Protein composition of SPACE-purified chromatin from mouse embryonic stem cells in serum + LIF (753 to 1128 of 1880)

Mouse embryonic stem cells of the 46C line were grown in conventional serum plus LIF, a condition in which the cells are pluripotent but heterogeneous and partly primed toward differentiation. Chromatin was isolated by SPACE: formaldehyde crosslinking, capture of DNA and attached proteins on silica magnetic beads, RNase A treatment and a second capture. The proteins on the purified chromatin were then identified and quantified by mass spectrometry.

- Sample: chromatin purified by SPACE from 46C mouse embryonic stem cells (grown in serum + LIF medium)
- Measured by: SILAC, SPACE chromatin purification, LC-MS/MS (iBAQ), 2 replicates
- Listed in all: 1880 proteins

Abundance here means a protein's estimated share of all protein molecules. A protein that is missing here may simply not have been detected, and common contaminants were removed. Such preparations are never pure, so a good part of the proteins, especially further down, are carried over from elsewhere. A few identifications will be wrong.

BUD13 homolog (Bud13): 40 ppm; Splicing factor 3B subunit 4 (Sf3b4): 40 ppm; PHD finger protein 23 (Phf23): 40 ppm; Rho GDP-dissociation inhibitor 1 (Arhgdia): 40 ppm; Small ribosomal subunit protein uS2 (Rpsa): 39 ppm; Caprin-1 (Caprin1): 39 ppm; Peptidyl-prolyl cis-trans isomerase H (Ppih): 39 ppm; RING-type E3 ubiquitin-protein ligase PPIL2 (Ppil2): 39 ppm; HEAT repeat-containing protein 3 (Heatr3): 39 ppm; Pogo transposable element with ZNF domain (Pogz): 39 ppm; Structural maintenance of chromosomes protein 2 (Smc2): 39 ppm; DNA-directed RNA polymerase II subunit RPB7 (Polr2g): 39 ppm; Ubiquitin carboxyl-terminal hydrolase 7 (Usp7): 39 ppm; Replication factor C subunit 1 (Rfc1): 39 ppm; Asparagine synthetase [glutamine-hydrolyzing] (Asns): 39 ppm; Parkinson disease protein 7 homolog (Park7): 38 ppm.
Zinc finger matrin-type protein 3 (Zmat3): 38 ppm; DnaJ homolog subfamily B member 6 (Dnajb6): 38 ppm; Wings apart-like protein homolog (Wapl): 38 ppm; Aurora kinase B (Aurkb): 37 ppm; Chromodomain-helicase-DNA-binding protein 1 (Chd1): 37 ppm; Phosphorylated adapter RNA export protein (Phax): 37 ppm; Protein Wiz (Wiz): 37 ppm; Fructose-bisphosphate aldolase A (Aldoa): 37 ppm; RNA polymerase II subunit A C-terminal domain phosphatase SSU72 (Ssu72): 37 ppm; Histone-lysine N-methyltransferase 2B (Kmt2b): 37 ppm; Putative E3 ubiquitin-protein ligase UBR7 (Ubr7): 37 ppm; PWWP domain-containing DNA repair factor 3A (Pwwp3a): 37 ppm; Nucleolar complex protein 3 homolog (Noc3l): 37 ppm; RE1-silencing transcription factor (Rest): 37 ppm; Lysine-specific demethylase 3A (Kdm3a): 37 ppm; Protein SDA1 homolog (Sdad1): 36 ppm.
Histone-binding protein RBBP7 (Rbbp7): 36 ppm; RNA demethylase ALKBH5 (Alkbh5): 36 ppm; Nuclear inhibitor of protein phosphatase 1 (Ppp1r8): 36 ppm; PEST proteolytic signal-containing nuclear protein (Pcnp): 36 ppm; RNA-binding protein 45 (Rbm45): 35 ppm; RNA guanine-N7 methyltransferase activating subunit (Ramac): 35 ppm; Serine/threonine-protein phosphatase PP1-beta catalytic subunit (Ppp1cb): 35 ppm; Small ribosomal subunit protein eS10 (Rps10): 35 ppm; Smad nuclear-interacting protein 1 (Snip1): 35 ppm; Death domain-associated protein 6 (Daxx): 35 ppm; Lysine-specific histone demethylase 1A (Kdm1a): 34 ppm; ATP-dependent RNA helicase DDX54 (Ddx54): 34 ppm; Protein FAM133B (Fam133b): 34 ppm; Eukaryotic translation initiation factor 5B (Eif5b): 34 ppm; Peptidyl-prolyl cis-trans isomerase-like 4 (Ppil4): 34 ppm; CLK4-associating serine/arginine rich protein (Clasrp): 34 ppm.
SAP30-binding protein (Sap30bp): 34 ppm; High mobility group protein 20A (Hmg20a): 34 ppm; Pre-rRNA-processing protein TSR1 homolog (Tsr1): 34 ppm; E3 SUMO-protein ligase PIAS4 (Pias4): 33 ppm; Eukaryotic translation initiation factor 2 subunit 1 (Eif2s1): 33 ppm; Protein FAM76B (Fam76b): 33 ppm; Protein virilizer homolog (Virma): 33 ppm; Methyl-CpG-binding protein 2 (Mecp2): 33 ppm; RNA N(6)-adenosine-methyltransferase METTL16 (Mettl16): 33 ppm; Transcriptional activator protein Pur-alpha (Pura): 33 ppm; NudC domain-containing protein 2 (Nudcd2): 33 ppm; Centromere protein C (Cenpc): 33 ppm; Cyclin-dependent kinase 1 (Cdk1): 33 ppm; Replication protein A 32 kDa subunit (Rpa2): 32 ppm; Homologous-pairing protein 2 homolog (Psmc3ip): 32 ppm; Peptidyl-prolyl cis-trans isomerase D (Ppid): 32 ppm.
Charged multivesicular body protein 5 (Chmp5): 32 ppm; Transducin beta-like protein 3 (Tbl3): 32 ppm; 28S rRNA (uridine-N(3))-methyltransferase (Spout1): 32 ppm; REST corepressor 2 (Rcor2): 32 ppm; Nucleolar protein 6 (Nol6): 32 ppm; Cell cycle and apoptosis regulator protein 2 (Ccar2): 32 ppm; WD repeat-containing protein 74 (Wdr74): 32 ppm; Probable ATP-dependent RNA helicase DDX52 (Ddx52): 32 ppm; Lethal(3)malignant brain tumor-like protein 2 (L3mbtl2): 31 ppm; Small ribosomal subunit protein uS5 (Rps2): 31 ppm; Structural maintenance of chromosomes protein 5 (Smc5): 31 ppm; Histone-lysine N-methyltransferase SUV39H2 (Suv39h2): 31 ppm; L-lactate dehydrogenase A chain (Ldha): 31 ppm; RNA-binding protein 12 (Rbm12): 31 ppm; Ribosomal RNA-processing protein 7 homolog A (Rrp7a): 31 ppm; Nascent polypeptide-associated complex subunit alpha, muscle-specific form (Naca): 31 ppm.
Inhibitor of growth protein 4 (Ing4): 31 ppm; Hsp90 co-chaperone Cdc37 (Cdc37): 31 ppm; RNA transcription, translation and transport factor protein (RTRAF): 31 ppm; Telomerase RNA component interacting RNase (Trir): 31 ppm; DNA polymerase delta catalytic subunit (Pold1): 30 ppm; Poly(A)-specific ribonuclease PARN (Parn): 30 ppm; Cleavage stimulation factor subunit 1 (Cstf1): 30 ppm; Mitochondrial import receptor subunit TOM34 (Tomm34): 30 ppm; Lysine-specific demethylase 2B (Kdm2b): 30 ppm; Notchless protein homolog 1 (Nle1): 30 ppm; Small ribosomal subunit protein eS19 (Rps19): 30 ppm; Cyclic AMP-dependent transcription factor ATF-1 (Atf1): 29 ppm; Probable ATP-dependent RNA helicase DDX10 (Ddx10): 29 ppm; Peptidyl-prolyl cis-trans isomerase FKBP4 (Fkbp4): 29 ppm; Regulation of nuclear pre-mRNA domain-containing protein 1B (Rprd1b): 29 ppm; Acylphosphatase-1 (Acyp1): 29 ppm.
Probable RNA-binding protein 19 (Rbm19): 29 ppm; Surfeit locus protein 2 (Surf2): 29 ppm; Zinc finger protein AEBP2 (Aebp2): 29 ppm; Thymocyte nuclear protein 1 (Thyn1): 29 ppm; Filamin-binding LIM protein 1 (Fblim1): 28 ppm; Serine/threonine-protein kinase Chk1 (Chek1): 28 ppm; N-acetyltransferase ESCO2 (Esco2): 28 ppm; Lysine-specific demethylase 4C (Kdm4c): 28 ppm; UBX domain-containing protein 1 (Ubxn1): 28 ppm; Cell division cycle-associated protein 2 (Cdca2): 28 ppm; AT-rich interactive domain-containing protein 5B (Arid5b): 27 ppm; Zinc finger CCHC domain-containing protein 9 (Zcchc9): 27 ppm; RNA-binding motif protein, X-linked 2 (Rbmx2): 27 ppm; PAX3- and PAX7-binding protein 1 (Paxbp1): 27 ppm; Zinc finger C3HC-type protein 1 (Zc3hc1): 27 ppm; DNA polymerase epsilon subunit 3 (Pole3): 27 ppm.
RNA binding protein fox-1 homolog 2 (Rbfox2): 27 ppm; Eukaryotic translation initiation factor 4E (Eif4e): 27 ppm; Peroxiredoxin-2 (Prdx2): 27 ppm; PHD finger protein 10 (Phf10): 27 ppm; High mobility group protein HMGI-C (Hmga2): 27 ppm; Transaldolase (Taldo1): 27 ppm; Exosome complex component RRP45 (Exosc9): 27 ppm; Myb-related protein B (Mybl2): 26 ppm; 14-3-3 protein beta/alpha (Ywhab): 26 ppm; THO complex subunit 2 (Thoc2): 26 ppm; G patch domain-containing protein 4 (Gpatch4): 26 ppm; Zinc finger and SCAN domain containing protein 4C (Zscan4c/Zscan4f): 26 ppm; PCNA-associated factor (Pclaf): 26 ppm; Inorganic pyrophosphatase (Ppa1): 26 ppm; WD repeat-containing protein 76 (Wdr76): 26 ppm; Lariat debranching enzyme (Dbr1): 26 ppm.
Pseudouridylate synthase 7 homolog (Pus7): 26 ppm; Ubiquitin-like modifier-activating enzyme 1 (Uba1): 25 ppm; Tyrosine-protein phosphatase non-receptor type 2 (Ptpn2): 25 ppm; DCN1-like protein 5 (Dcun1d5): 25 ppm; Zinc finger X-chromosomal protein (Zfx): 25 ppm; S-phase kinase-associated protein 1 (Skp1): 25 ppm; Cleavage stimulation factor subunit 2 tau variant (Cstf2t): 25 ppm; DnaJ homolog subfamily C member 7 (Dnajc7): 25 ppm; Fatty acid-binding protein 5 (Fabp5): 25 ppm; Probable JmjC domain-containing histone demethylation protein 2C (Jmjd1c): 25 ppm; Serine/threonine-protein kinase PLK1 (Plk1): 25 ppm; Cyclin-dependent kinase 9 (Cdk9): 25 ppm; H/ACA ribonucleoprotein complex subunit 3 (Nop10): 24 ppm; Ubiquitin-conjugating enzyme E2 N (Ube2n): 24 ppm; U3 small nucleolar RNA-associated protein 4 homolog (Utp4): 24 ppm; NF-kappa-B-activating protein (Nkap): 24 ppm.
DNA polymerase alpha catalytic subunit (Pola1): 24 ppm; Centromere protein Q (Cenpq): 24 ppm; Metastasis-associated protein MTA3 (Mta3): 24 ppm; Pre-mRNA-splicing factor SLU7 (Slu7): 24 ppm; Negative elongation factor A (Nelfa): 24 ppm; Nuclear cap-binding protein subunit 2 (Ncbp2): 24 ppm; Replication factor C subunit 4 (Rfc4): 24 ppm; T-complex protein 1 subunit theta (Cct8): 24 ppm; E3 ubiquitin-protein ligase RNF138 (Rnf138): 24 ppm; STING ER exit protein (Steep1): 24 ppm; BRCA2 and CDKN1A-interacting protein (Bccip): 24 ppm; Calponin-3 (Cnn3): 23 ppm; ADP-ribosylhydrolase ARH1 (Adprh): 23 ppm; Protein max (Max): 23 ppm; UBX domain-containing protein 7 (Ubxn7): 23 ppm; Cleavage and polyadenylation specificity factor subunit 3 (Cpsf3): 23 ppm.
Geminin (Gmnn): 23 ppm; Formin-binding protein 4 (Fnbp4): 23 ppm; Sal-like protein 1 (Sall1): 23 ppm; Ubiquitin-conjugating enzyme E2 C (Ube2c): 23 ppm; Cleavage and polyadenylation specificity factor subunit 4 (Cpsf4): 23 ppm; Splicing factor C9orf78 homolog (Q3TQI7): 23 ppm; Calreticulin (Calr): 23 ppm; Flt3-interacting zinc finger protein 1 (Fiz1): 23 ppm; Chromosome alignment-maintaining phosphoprotein 1 (Champ1): 23 ppm; Ubiquitin carboxyl-terminal hydrolase 5 (Usp5): 23 ppm; Developmental pluripotency-associated protein 5A (Dppa5a): 22 ppm; Fanconi anemia group I protein homolog (Fanci): 22 ppm; Periodic tryptophan protein 1 homolog (Pwp1): 22 ppm; Peptidyl-prolyl cis-trans isomerase E (Ppie): 22 ppm; Chromodomain-helicase-DNA-binding protein 2 (Chd2): 22 ppm; Rac GTPase-activating protein 1 (Racgap1): 22 ppm.
Nucleolar transcription factor 1 (Ubtf): 22 ppm; Cilia- and flagella-associated protein 20 (Cfap20): 22 ppm; ADP-ribosylation factor 2 (Arf2/Arf1/Arf3): 22 ppm; Cleavage and polyadenylation specificity factor subunit 1 (Cpsf1): 22 ppm; Cohesin subunit SA-2 (Stag2): 22 ppm; CDK-activating kinase assembly factor MAT1 (Mnat1): 22 ppm; U3 small nucleolar RNA-interacting protein 2 (Rrp9): 22 ppm; Probable U3 small nucleolar RNA-associated protein 11 (Utp11): 21 ppm; Polyhomeotic-like protein 1 (Phc1): 21 ppm; Nucleolar protein 11 (Nol11): 21 ppm; Large ribosomal subunit protein uL10 (Rplp0): 21 ppm; Pre-mRNA-splicing factor SPF27 (Bcas2): 21 ppm; ATPase MORC2A (Morc2a): 21 ppm; E3 ubiquitin-protein ligase BRE1B (Rnf40): 21 ppm; DNA-directed RNA polymerase II subunit RPB3 (Polr2c): 21 ppm; Fascin (Fscn1): 21 ppm.
Zinc finger protein 292 (Zfp292): 21 ppm; Protein PML (Pml): 21 ppm; ATPase family AAA domain-containing protein 5 (Atad5): 21 ppm; Polypyrimidine tract-binding protein 2 (Ptbp2): 20 ppm; GA-binding protein alpha chain (Gabpa): 20 ppm; Cyclin-K (Ccnk): 20 ppm; Ribosome biogenesis protein WDR12 (Wdr12): 20 ppm; BAG family molecular chaperone regulator 4 (Bag4): 20 ppm; DNA oxidative demethylase ALKBH2 (Alkbh2): 20 ppm; Structural maintenance of chromosomes protein 4 (Smc4): 20 ppm; Deleted in azoospermia-like (Dazl): 20 ppm; U3 small nucleolar ribonucleoprotein protein IMP4 (Imp4): 20 ppm; X-ray repair cross-complementing protein 5 (Xrcc5): 20 ppm; Actin, cytoplasmic 1 (Actb): 20 ppm; Poly(rC)-binding protein 4 (Pcbp4): 20 ppm; Eukaryotic translation initiation factor 3 subunit D (Eif3d): 20 ppm.
SUN domain-containing protein 1 (Sun1): 20 ppm; ATP-dependent DNA/RNA helicase DHX36 (Dhx36): 20 ppm; Pleckstrin homology domain-containing family F member 2 (Plekhf2): 20 ppm; CWF19-like protein 2 (Cwf19l2): 20 ppm; Triosephosphate isomerase (Tpi1): 20 ppm; Farnesyl pyrophosphate synthase (Fdps): 20 ppm; General transcription factor IIF subunit 2 (Gtf2f2): 20 ppm; Probable ATP-dependent RNA helicase DDX49 (Ddx49): 19 ppm; Transcription initiation factor TFIID subunit 7 (Taf7): 19 ppm; Apoptotic protease-activating factor 1 (Apaf1): 19 ppm; Pre-mRNA-splicing factor SYF2 (Syf2): 19 ppm; BRCA1-associated RING domain protein 1 (Bard1): 19 ppm; Negative elongation factor E (Nelfe): 19 ppm; Retrotransposon-like protein 1 (Rtl1): 19 ppm; Nipped-B-like protein (Nipbl): 19 ppm; Glutathione S-transferase P 1 (Gstp1/Gstp2): 19 ppm.
DNA ligase 3 (Lig3): 19 ppm; SWI/SNF-related matrix-associated actin-dependent regulator of chromatin subfamily B member 1 (Smarcb1): 19 ppm; Integrator complex subunit 1 (Ints1): 18 ppm; Replication factor C subunit 3 (Rfc3): 18 ppm; Casein kinase I isoform alpha (Csnk1a1): 18 ppm; Transcription elongation factor SPT4-B (Supt4h1b/Supt4h1a): 18 ppm; Condensin complex subunit 1 (Ncapd2): 18 ppm; General transcription factor 3C polypeptide 1 (Gtf3c1): 18 ppm; Zinc finger CCCH domain-containing protein 8 (Zc3h8): 18 ppm; Ribonuclease 3 (Drosha): 18 ppm; Ubiquitin-conjugating enzyme E2 S (Ube2s): 18 ppm; tRNA (uracil-5-)-methyltransferase homolog A (Trmt2a): 18 ppm; Superkiller complex protein 8 (Skic8): 18 ppm; Nucleolar pre-ribosomal-associated protein 1 (Urb1): 18 ppm; 14-3-3 protein gamma (Ywhag): 18 ppm; Double-strand break repair protein MRE11 (Mre11): 18 ppm.
Chromatin accessibility complex protein 1 (Chrac1): 18 ppm; Histone deacetylase complex subunit SAP30 (Sap30): 18 ppm; Eukaryotic translation initiation factor 6 (Eif6): 18 ppm; Homeobox protein PKNOX1 (Pknox1/Pknox2): 18 ppm; Protein regulator of cytokinesis 1 (Prc1): 18 ppm; Protein CUSTOS (Custos): 18 ppm; Ran-specific GTPase-activating protein (Ranbp1): 18 ppm; Endothelial differentiation-related factor 1 (Edf1): 18 ppm; Stress-70 protein, mitochondrial (Hspa9): 17 ppm; Retroelement silencing factor 1 (Resf1): 17 ppm; MAX gene-associated protein (Mga): 17 ppm; SWI/SNF-related matrix-associated actin-dependent regulator of chromatin subfamily E member 1 (Smarce1): 17 ppm; Zinc finger MYM-type protein 3 (Zmym3): 17 ppm; Bifunctional arginine demethylase and lysyl-hydroxylase JMJD6 (Jmjd6): 17 ppm; Zinc finger protein 568 (Znf568): 17 ppm; Uracil-DNA glycosylase (Ung): 17 ppm.
DNA-directed RNA polymerases I, II, and III subunit RPABC1 (Polr2e): 17 ppm; Asparagine--tRNA ligase, cytoplasmic (Nars1): 17 ppm; Lysine-specific demethylase 2A (Kdm2a): 17 ppm; SR-related and CTD-associated factor 8 (Scaf8): 17 ppm; Phospholipase A-2-activating protein (Plaa): 17 ppm; Four and a half LIM domains protein 3 (Fhl3): 17 ppm; Thioredoxin domain-containing protein 17 (Txndc17): 17 ppm; Growth factor receptor-bound protein 2 (Grb2): 17 ppm; Sentrin-specific protease 3 (Senp3): 17 ppm; M-phase phosphoprotein 6 (Mphosph6): 17 ppm; Transcription factor Sp2 (Sp2): 17 ppm; Metastasis-associated protein MTA1 (Mta1): 16 ppm; Eukaryotic translation initiation factor 3 subunit J-A (Eif3j1/Eif3j2): 16 ppm; Poly [ADP-ribose] polymerase 2 (Parp2): 16 ppm; Protein FAM76A (Fam76a): 16 ppm; Bromodomain-containing protein 7 (Brd7): 16 ppm.
Eukaryotic translation initiation factor 2 subunit 3, X-linked (Eif2s3x): 16 ppm; Ataxin-10 (Atxn10): 16 ppm; RNA-binding protein 33 (Rbm33): 16 ppm; U3 small nucleolar RNA-associated protein 6 homolog (Utp6): 16 ppm; Pre-mRNA-splicing factor ISY1 homolog (Isy1): 16 ppm; Eukaryotic translation initiation factor 3 subunit G (Eif3g): 16 ppm; Protein MCM10 homolog (Mcm10): 16 ppm; Multiple myeloma tumor-associated protein 2 homolog (Mmtag2): 16 ppm; Jupiter microtubule associated homolog 2 (Jpt2): 16 ppm; Zinc finger MYM-type protein 2 (Zmym2): 16 ppm; Mis18-binding protein 1 (Mis18bp1): 16 ppm; DNA polymerase delta subunit 3 (Pold3): 16 ppm; Mitogen-activated protein kinase 1 (Mapk1): 16 ppm; Dual specificity protein kinase CLK3 (Clk3): 16 ppm; RAD51-associated protein 1 (Rad51ap1): 16 ppm; Histone H3-like centromeric protein A (Cenpa): 16 ppm.
Cyclin-dependent kinase 13 (Cdk13): 16 ppm; Macrophage migration inhibitory factor (Mif): 16 ppm; RNA-binding protein Musashi homolog 2 (Msi2): 16 ppm; ATP-dependent RNA helicase DDX51 (Ddx51): 16 ppm; Transitional endoplasmic reticulum ATPase (Vcp): 15 ppm; Zinc finger protein 518B (Znf518b): 15 ppm; CWF19-like protein 1 (Cwf19l1): 15 ppm; DnaJ homolog subfamily A member 2 (Dnaja2): 15 ppm; Zinc finger protein 48 (Znf48): 15 ppm; Nuclear pore complex protein Nup93 (Nup93): 15 ppm; Structural maintenance of chromosomes protein 6 (Smc6): 15 ppm; Signal transducer and activator of transcription 3 (Stat3): 15 ppm; Histone deacetylase complex subunit SAP130 (Sap130): 15 ppm; E3 SUMO-protein ligase NSE2 (Nsmce2): 15 ppm; DNA repair protein XRCC1 (Xrcc1): 15 ppm; Hydroxymethylglutaryl-CoA synthase, cytoplasmic (Hmgcs1): 15 ppm.
Germinal-center associated nuclear protein (Mcm3ap): 15 ppm; Eukaryotic translation initiation factor 1A (Eif1a): 15 ppm; Protein timeless homolog (Timeless): 15 ppm; Signal recognition particle 14 kDa protein (Srp14): 15 ppm; Proteasome activator complex subunit 3 (Psme3): 15 ppm; tRNA methyltransferase 10 homolog A (Trmt10a): 15 ppm; Protein strawberry notch homolog 1 (Sbno1): 15 ppm; Retinoblastoma-binding protein 5 (Rbbp5): 15 ppm; Kinesin-like protein KIF18B (Kif18b): 14 ppm; tRNA (guanine(26)-N(2))-dimethyltransferase (Trmt1): 14 ppm; Regulation of nuclear pre-mRNA domain-containing protein 2 (Rprd2): 14 ppm; Sin3 histone deacetylase corepressor complex component SDS3 (Suds3): 14 ppm; DNA polymerase delta subunit 2 (Pold2): 14 ppm; E3 ubiquitin-protein ligase Hakai (Cbll1): 14 ppm; WW domain-binding protein 4 (Wbp4): 14 ppm; SERPINE1 mRNA-binding protein 1 (Serbp1): 14 ppm.
DNA primase large subunit (Prim2): 14 ppm; Cytochrome c, somatic (Cycs): 14 ppm; S-adenosylmethionine synthase isoform type-2 (Mat2a): 14 ppm; eIF5-mimic protein 2 (Bzw1): 14 ppm; Ezrin (Ezr): 14 ppm; Annexin A7 (Anxa7): 14 ppm; CDKN2A-interacting protein (Cdkn2aip): 13 ppm; S1 RNA-binding domain-containing protein 1 (Srbd1): 13 ppm; Kinesin-like protein KIF23 (Kif23): 13 ppm; E3 SUMO-protein ligase PIAS2 (Pias2): 13 ppm; Pre-mRNA-splicing factor 18 (Prpf18): 13 ppm; PHD and RING finger domain-containing protein 1 (Phrf1): 13 ppm; Eukaryotic translation initiation factor 3 subunit A (Eif3a): 13 ppm; Serum response factor-binding protein 1 (Srfbp1): 13 ppm; Condensin-2 complex subunit H2 (Ncaph2): 13 ppm; DNA methyltransferase 1-associated protein 1 (Dmap1): 13 ppm.
Bromodomain and WD repeat-containing protein 1 (Brwd1): 13 ppm; Caspase activity and apoptosis inhibitor 1 (Caap1): 13 ppm; Zinc finger protein 830 (Znf830): 13 ppm; DNA-3-methyladenine glycosylase (Mpg): 13 ppm; SUMO-activating enzyme subunit 1 (Sae1): 13 ppm; Serine/threonine-protein phosphatase 2A 56 kDa regulatory subunit gamma isoform (Ppp2r5c): 13 ppm; Microtubule-associated protein RP/EB family member 1 (Mapre1): 13 ppm; Elongin BC and Polycomb repressive complex 2-associated protein (Epop): 13 ppm; Chromatin remodeling regulator CECR2 (Cecr2): 13 ppm; Cyclin-T1 (Ccnt1): 13 ppm; Zinc finger protein ZIC 3 (Zic3): 13 ppm; Ubiquitin recognition factor in ER-associated degradation protein 1 (Ufd1): 12 ppm; 6-phosphogluconate dehydrogenase, decarboxylating (Pgd): 12 ppm; Microtubule-associated protein 4 (Map4): 12 ppm; Trifunctional purine biosynthetic protein adenosine-3 (Gart): 12 ppm; Telomeric repeat-binding factor 2 (Terf2): 12 ppm.
Ubiquitin domain-containing protein UBFD1 (Ubfd1): 12 ppm; Large ribosomal subunit protein uL6 (Rpl9): 12 ppm; Coiled-coil domain-containing protein 12 (Ccdc12): 12 ppm; DNA topoisomerase 2-binding protein 1 (Topbp1): 12 ppm; Mediator of RNA polymerase II transcription subunit 19 (Med19): 12 ppm; Corepressor interacting with RBPJ 1 (Cir1): 12 ppm; Nucleosome assembly protein 1-like 4 (Nap1l4): 12 ppm; Cyclin-dependent kinase 7 (Cdk7): 12 ppm; Ecto-NOX disulfide-thiol exchanger 1 (Enox1): 12 ppm; Biorientation of chromosomes in cell division protein 1-like 1 (Bod1l): 12 ppm; Methylcytosine dioxygenase TET2 (Tet2): 12 ppm; Methionine aminopeptidase 1 (Metap1): 12 ppm; Vacuolar protein sorting-associated protein 72 homolog (Vps72): 12 ppm; E3 ubiquitin-protein ligase BRE1A (Rnf20): 12 ppm; THO complex subunit 1 (Thoc1): 12 ppm; Eukaryotic translation initiation factor 3 subunit K (Eif3k): 12 ppm.
Splicing factor, suppressor of white-apricot homolog (Sfswap): 12 ppm; X-ray repair cross-complementing protein 6 (Xrcc6): 12 ppm; Leukocyte receptor cluster member 1 homolog (Leng1): 11 ppm; Zinc phosphodiesterase ELAC protein 2 (Elac2): 11 ppm; Serine/threonine-protein phosphatase 2A 65 kDa regulatory subunit A alpha isoform (Ppp2r1a): 11 ppm; Aurora kinase C (Aurkc): 11 ppm; Protein ARK2N (Ark2n): 11 ppm; Fructose-2,6-bisphosphatase TIGAR (Tigar): 11 ppm.